## Schizosaccharomyces pombe Uncharacterized protein C16C4.02c (SPCC16C4.02c)

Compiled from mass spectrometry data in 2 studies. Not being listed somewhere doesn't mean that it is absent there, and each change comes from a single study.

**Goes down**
  thiamine (3 h, slp1 repression) vs no thiamine (3 h) [fission yeast p41-nmt1:slp1 cells grown in EMM]: 1.6x (n=4)
  thiamine (6 h, slp1 repression) vs 0 h [fission yeast p41-nmt1:slp1 cells grown in EMM]: 1.7x (n=4)
  phosphate-free medium for 8 h vs before starvation [Schizosaccharomyces pombe whole-cell lysates]: 2.4x
  phosphate-free medium for 12 h vs before starvation [Schizosaccharomyces pombe whole-cell lysates]: 2.1x
  phosphate-free medium for 24 h vs before starvation [Schizosaccharomyces pombe whole-cell lysates]: 2.5x